== Homo sapiens RPS5, Small ribosomal subunit protein uS7 (entries 1 to 254 of 1273) ==

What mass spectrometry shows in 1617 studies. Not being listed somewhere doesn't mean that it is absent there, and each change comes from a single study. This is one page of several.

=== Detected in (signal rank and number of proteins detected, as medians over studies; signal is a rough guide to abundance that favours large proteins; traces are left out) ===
OV81.2 cells — #29 of 7200 (1 study)
OV231 cells — #63 of 7200 (1 study)
HEK293T cells (Homo sapiens with Severe acute respiratory syndrome coronavirus 2) — #57 of 5200 (1 study)
lymphoma cell lines — #100 of 9100 (1 study)
NCI-H660 cells — #110 of 9500 (1 study)
jejunal enteroids — #97 of 6700 (1 study)
HMC3 cells — #110 of 8100 (2 studies, 86 to 130)
SK-N-BE(2)-C cells — #83 of 4700 (1 study)
teratoma — #71 of 3400 (1 study)
OCI-AML5 cells — #100 of 5900 (1 study)
blastocyst — #100 of 5800 (1 study)
PEO1 cells — #110 of 6300 (1 study)
UT-7 cells — #110 of 5900 (1 study)
KGN cells — #91 of 4100 (3 studies, 89 to 280)
endothelial colony forming cells — #130 of 8300 (1 study)
PSN1 cells — #140 of 8900 (1 study)
brain endothelial cells — #130 of 8500 (1 study)
HEK293A cells — #97 of 4400 (1 study)
trophectoderm-like cells — #140 of 8600 (1 study)
HFF-1 cells (Homo sapiens with Monkeypox virus) — #83 of 3000 (1 study)
SK-HEP-1 cells — #94 of 3600 (1 study)
SNU-475 cells — #50 of 1000 (1 study)
H460 cells — #110 of 4800 (2 studies, 100 to 120)
JSQ-3 cells — #93 of 3300 (1 study)
HEL cells — #120 of 5500 (1 study)
SQ20B cells — #94 of 3200 (1 study)
infected red blood cells (Plasmodium falciparum with Homo sapiens) — #73 of 1900 (1 study)
SCC61 cells — #98 of 3300 (1 study)
Merkel cell carcinoma xenograft tumor (Homo sapiens with Mus musculus) — #180 of 11000 (1 study)
kidney endothelial cells — #160 of 8500 (1 study)
Huh-7 Lunet cells — #93 of 2700 (1 study)
OCI-AML2 cells — #130 of 5200 (2 studies, 100 to 160)
HEK293 Flp-In cells — #170 of 8400 (1 study)
Mono-Mac-6 cells — #140 of 6000 (1 study)
colon cancer cells — #140 of 6100 (1 study)
H9 embryonic stem cells — #120 of 4600 (1 study)
embryo — #64 of 1200 (1 study)
SIG-M5 cells — #140 of 5800 (1 study)
NCI-H2030 cells — #140 of 5600 (2 studies, 80 to 200)
A549-ACE2 cells (Homo sapiens with Severe acute respiratory syndrome-related coronavirus) — #140 of 5700 (1 study)
AC16 cells — #150 of 6500 (2 studies, 120 to 190)
PLB-985 cells — #150 of 5900 (1 study)
gastric cancer cell lines — #160 of 7500 (1 study)
IMR-90 cells — #160 of 7500 (1 study)
pluripotent stem cells — #140 of 5600 (1 study)
HEL92.1.7 cells — #150 of 5800 (1 study)
RD cells — #170 of 7700 (2 studies, 86 to 260)
KG-1 cells — #150 of 6000 (1 study)
HUVEC-CS cells — #150 of 5900 (1 study)
lung endothelial cells — #180 of 8500 (1 study)
NT2-D1 cells — #140 of 4800 (1 study)
blood outgrowth endothelial cells — #180 of 8300 (1 study)
peripheral blood AML blasts — #150 of 5500 (1 study)
liver endothelial cells — #180 of 8400 (1 study)
LPS141 cells — #160 of 6600 (1 study)
HCCLM3 cells — #150 of 5800 (1 study)
CD4+ CAR-T cells — #140 of 5100 (1 study)
NCI-H23 cells — #150 of 5400 (2 studies, 110 to 190)
THP-1 cells (Homo sapiens with Semliki Forest virus) — #140 of 4900 (1 study)
A549-ACE2 cells — #150 of 5700 (3 studies, 150 to 1600)
SK-MEL-147 cells — #190 of 8000 (1 study)
leukemic stem/progenitor cells — #190 of 7800 (1 study)
mobilized peripheral blood CD34+ cells — #190 of 8300 (1 study)
EOL-1 cells — #160 of 5900 (1 study)
A549-ACE2 cells (Homo sapiens with Severe acute respiratory syndrome coronavirus 2) — #160 of 5700 (3 studies, 150 to 1600)
BLM cells — #190 of 7700 (1 study)
SD-1 cells — #160 of 5700 (1 study)
patient-derived tumoroids — #180 of 6600 (1 study)
HAP1 cells — #180 of 7000 (12 studies, middle half 110 to 380)
OECM-1 cells — #180 of 6700 (1 study)
SCC-25 cells — #130 of 3300 (1 study)
rectal cancer — #140 of 4000 (1 study)
iPSC-derived endothelial cells — #180 of 6700 (1 study)
SK-MEL-2 cells — #180 of 6600 (1 study)
PL-21 cells — #170 of 5700 (1 study)
cancer cell lines — #190 of 6900 (2 studies, 110 to 270)
SK-MEL-28 cells — #190 of 7000 (2 studies, 170 to 210)
ML-2 cells — #180 of 5800 (1 study)
microglia — #200 of 7200 (1 study)
H1975 cells — #130 of 3000 (1 study)
jejunal mucosa — #190 of 6400 (1 study)
HSC-6 cells — #130 of 3200 (1 study)
BJ-5ta cells — #190 of 6400 (1 study)
SiHa cells (Homo sapiens with Human papillomavirus type 16) — #150 of 3900 (1 study)
hematopoietic stem cells — #140 of 3500 (1 study)
cardiac endothelial cells — #220 of 8400 (1 study)
KG-1a cells — #190 of 6000 (1 study)
KM12C cells — #200 of 6800 (1 study)
peripheral blood leukemia cells — #180 of 5600 (3 studies, 150 to 260)
QBI-293 cells — #200 of 7000 (1 study)
enteroids — #200 of 6300 (1 study)
MM6 cells — #190 of 5900 (1 study)
HMEC-1 cells — #140 of 3300 (1 study)
exocrine pancreas — #190 of 5800 (2 studies, 160 to 220)
HEK293T cells (Homo sapiens with Human immunodeficiency virus 2) — #72 of 820 (1 study)
head and neck squamous cell carcinoma tumor — #240 of 9200 (1 study)
CD8+ CAR-T cells — #200 of 6400 (1 study)
OCI-AML3 cells — #170 of 4300 (3 studies, 150 to 200)
cultured cancer cells — #240 of 8300 (1 study)
MelJuSo cells — #180 of 5000 (2 studies, 110 to 260)
RS4;11 cells — #200 of 5800 (1 study)
triple-negative breast cancer cells — #120 of 2300 (1 study)
JeKo-1 cells — #200 of 5500 (1 study)
neural progenitor cells — #200 of 5700 (5 studies, 110 to 240)
IMR-32 cells — #150 of 3200 (1 study)
gingival fibroblasts (Homo sapiens with Human alphaherpesvirus 1) — #190 of 5200 (1 study)
H4 cells — #190 of 5100 (1 study)
MD55A3 cells — #230 of 7700 (1 study)
HEK293 cells — #200 of 5400 (53 studies, middle half 140 to 280)
induced pluripotent stem cells — #220 of 7000 (20 studies, middle half 140 to 360)
SK-MEL-239 cells — #180 of 4700 (1 study)
ChiPS4 cells — #170 of 3900 (1 study)
C3A cells — #160 of 3400 (1 study)
hepatic stellate cells — #220 of 6400 (1 study)
MV4-11 cells — #220 of 6300 (6 studies, 100 to 500)
BJ fibroblasts — #140 of 2500 (1 study)
pancreatic ductal adenocarcinoma xenograft (Homo sapiens with Mus musculus) — #150 of 2800 (1 study)
aortic endothelial cells — #220 of 6100 (2 studies, 150 to 280)
Huh7 cells — #230 of 6500 (14 studies, middle half 220 to 520)
Ramos cells — #190 of 4500 (5 studies, 79 to 350)
KM12SM cells — #230 of 6700 (1 study)
1321N1 cells — #290 of 11000 (1 study)
naive T cells — #210 of 5400 (1 study)
SKM-1 cells — #220 of 6000 (1 study)
cholangiocytes — #250 of 7500 (1 study)
A2780 cells — #220 of 6100 (4 studies, 120 to 250)
HL-60 cells — #190 of 4600 (6 studies, 46 to 720)
A549 cells (Homo sapiens with Human adenovirus C serotype 5) — #220 of 5600 (1 study)
HPNE cells — #200 of 4900 (1 study)
Flp-In 293 cells — #250 of 7700 (1 study)
RKO cells — #210 of 5200 (9 studies, middle half 190 to 250)
Kasumi-1 cells — #190 of 4500 (3 studies, 150 to 840)
imBMEP-A cells — #170 of 3500 (1 study)
ES-2 cells — #200 of 4800 (1 study)
Huh7 xenograft tumor (Homo sapiens with Mus musculus) — #190 of 4400 (1 study)
TIG-3 cells — #240 of 6700 (1 study)
N/TERT keratinocytes — #200 of 4700 (1 study)
LS180 cells — #310 of 11000 (1 study)
THP-1 cells — #200 of 4600 (18 studies, middle half 120 to 320)
Panc-1 cells — #220 of 5300 (9 studies, middle half 150 to 320)
CD4+ T cells — #210 of 5200 (4 studies, 55 to 1200)
iPSC-derived cardiac cells — #240 of 6800 (1 study)
differentiated neural progenitor cells — #230 of 5900 (1 study)
AGS cells — #220 of 5300 (3 studies, 200 to 240)
hTERT-BJ-5ta fibroblasts — #140 of 2300 (1 study)
T cells — #180 of 3700 (7 studies, 97 to 340)
Huh7 cells (Homo sapiens with Dengue virus) — #130 of 1800 (1 study)
bone marrow mesenchymal progenitor cells — #180 of 3500 (1 study)
HepG2 cells — #230 of 5700 (22 studies, middle half 170 to 360)
CD34+ bone marrow cells — #190 of 4100 (1 study)
A549 cells (Homo sapiens with Influenza B virus) — #220 of 5300 (1 study)
ACH-3P cells — #160 of 2600 (1 study)
NB4 cells — #210 of 4900 (2 studies, 160 to 270)
EBC-1 cells — #220 of 5000 (2 studies, 110 to 320)
SW1463 cells — #280 of 8600 (1 study)
differentiated SH-SY5Y cells — #110 of 1300 (1 study)
BE(2)-C cells — #230 of 5400 (2 studies, 190 to 260)
1BR3-hTERT cells — #270 of 7400 (1 study)
MOLM-13 cells — #220 of 4800 (4 studies, 63 to 480)
A431 cells — #240 of 6200 (4 studies, 100 to 410)
intestinal organoid monolayers (Homo sapiens with microbial community) — #250 of 6300 (1 study)
kidney organoids — #190 of 3800 (2 studies, 150 to 230)
brain microvascular endothelial cells — #220 of 4900 (5 studies, 170 to 240)
maternal-fetal contact region — #110 of 1200 (1 study)
liver sinusoidal endothelial cells — #260 of 6800 (1 study)
U1 cells (Homo sapiens with Human immunodeficiency virus 1) — #250 of 6400 (1 study)
ERα-CALUX cells — #220 of 4700 (1 study)
NIH:OVCAR-3 cells — #220 of 4900 (1 study)
IGROV1 cells — #230 of 5200 (1 study)
CD34+ hematopoietic stem/progenitor cells — #260 of 7000 (1 study)
HEK293T cells — #230 of 5100 (48 studies, middle half 160 to 310)
SU-DIPGXIII cells — #160 of 2600 (1 study)
RCC4 cells — #250 of 6300 (1 study)
MIA PaCa-2 cells — #230 of 5100 (13 studies, middle half 180 to 350)
H1299 cells — #270 of 7300 (3 studies, 220 to 340)
astrocytes (Homo sapiens with Human immunodeficiency virus 1 with Severe acute respiratory syndrome coronavirus 2) — #240 of 5600 (1 study)
lung microvascular endothelial cells — #220 of 4600 (1 study)
CHME3 cells — #200 of 3800 (1 study)
induced hepatocytes — #250 of 5900 (1 study)
SEM cells — #290 of 8100 (1 study)
A375 cells — #240 of 5600 (16 studies, middle half 170 to 290)
SW620 cells — #230 of 5000 (6 studies, 94 to 450)
D283 Med cells — #320 of 9600 (1 study)
LUHMES cells — #220 of 4700 (2 studies, 80 to 370)
HUVEC — #260 of 6000 (7 studies, 180 to 750)
SW480 cells — #270 of 6500 (9 studies, middle half 230 to 360)
A549 cells — #260 of 6200 (30 studies, middle half 180 to 480)
ovarian tumor — #280 of 7300 (3 studies, 280 to 370)
H226 cells — #190 of 3100 (1 study)
HCT116 cells — #240 of 5100 (34 studies, middle half 160 to 360)
tonsil — #200 of 3600 (2 studies, 91 to 310)
SKOV3-IP1 cells — #270 of 6300 (1 study)
pancreas — #200 of 3600 (6 studies, 170 to 640)
glioma stem cells — #280 of 7000 (3 studies, 160 to 1100)
endometrium — #220 of 4000 (1 study)
activated CD4+ T cells — #200 of 3400 (1 study)
astrocytes (Homo sapiens with Severe acute respiratory syndrome coronavirus 2) — #260 of 5600 (1 study)
WaGa cells (Homo sapiens with Merkel cell polyomavirus) — #220 of 4200 (1 study)
RMG-1 cells — #170 of 2500 (1 study)
intestinal epithelial cell monolayers — #260 of 5500 (1 study)
DU145 cells — #270 of 6200 (2 studies, 78 to 470)
NCI-H292 cells — #160 of 2000 (1 study)
bone marrow mesenchymal stem cells — #220 of 4000 (3 studies, 170 to 660)
HFE cells — #140 of 1700 (1 study)
OPM-2 cells — #320 of 8100 (1 study)
LS174T cells — #240 of 4700 (2 studies, 130 to 350)
AML blasts — #270 of 5800 (2 studies, 230 to 300)
2102Ep cells — #200 of 3200 (1 study)
HMy2.C1R cells — #310 of 7700 (1 study)
DLD-1 cells — #220 of 3800 (9 studies, middle half 170 to 290)
RH36 cells — #230 of 4300 (1 study)
H292 cells — #140 of 1700 (1 study)
CD3+ T cells — #200 of 3100 (1 study)
skin organoid epidermis — #300 of 7100 (1 study)
distal colon — #140 of 1600 (1 study)
decidua — #160 of 1900 (1 study)
astrocytes — #220 of 4000 (3 studies, 220 to 320)
U251 cells — #260 of 5400 (3 studies, 220 to 260)
LP-1 cells — #320 of 8100 (1 study)
mesenchymal stem cells — #250 of 4800 (4 studies, 130 to 950)
KM12 cells — #270 of 5500 (2 studies, 110 to 420)
HEK293T cells (Homo sapiens with Human immunodeficiency virus 1) — #100 of 800 (1 study)
telencephalic organoids — #280 of 5900 (1 study)
Huh7 cells (Homo sapiens with MERS coronavirus) — #300 of 6900 (1 study)
iPSC-derived midbrain progenitor cells — #300 of 6700 (1 study)
MCF7 cells — #240 of 4200 (37 studies, middle half 190 to 420)
MEG-01 cells — #320 of 7300 (2 studies, 250 to 390)
AMO-1 cells — #230 of 3900 (2 studies, 130 to 340)
U-87 MG cells — #270 of 5200 (4 studies, 110 to 390)
bronchial epithelial cells — #230 of 3700 (3 studies, 210 to 450)
tumor pericytes — #280 of 5600 (1 study)
KMS-34 cells — #260 of 4700 (1 study)
H1944 cells — #190 of 2700 (1 study)
epithelial cells — #200 of 2900 (1 study)
iPSC-derived myoblasts — #280 of 5700 (1 study)
nasal epithelium ALI culture (Homo sapiens with Severe acute respiratory syndrome coronavirus 2) — #250 of 4300 (1 study)
nasal epithelium ALI culture — #250 of 4300 (1 study)
memory T cells — #280 of 5500 (1 study)
NCI-H1975 cells — #280 of 5500 (2 studies, 220 to 340)
HK-2 cells — #260 of 4600 (2 studies, 250 to 260)
jejunal enterocytes — #300 of 6200 (1 study)
bronchial epithelial cells (Homo sapiens with Severe acute respiratory syndrome coronavirus 2) — #280 of 5400 (1 study)
colorectal cancer organoids — #260 of 4600 (4 studies, 140 to 560)
lung adenocarcinoma cells — #290 of 5600 (3 studies, 140 to 360)
MUTZ-3 cells — #250 of 4200 (1 study)
proximal colon — #150 of 1600 (1 study)
OVCAR-8 cells — #300 of 6000 (3 studies, 86 to 340)
iPSC-derived midbrain dopaminergic neurons — #320 of 6800 (2 studies, 280 to 350)
pericytes (Homo sapiens with Human immunodeficiency virus 1 with Severe acute respiratory syndrome coronavirus 2) — #310 of 6500 (1 study)
AsPC-1 cells — #240 of 4000 (3 studies, 220 to 720)
786-O cells — #170 of 1900 (2 studies, 110 to 230)
U-937 cells — #270 of 4900 (7 studies, 130 to 660)
HFE145 cells — #190 of 2400 (1 study)
hTERT RPE-1 cells — #330 of 7100 (3 studies, 180 to 350)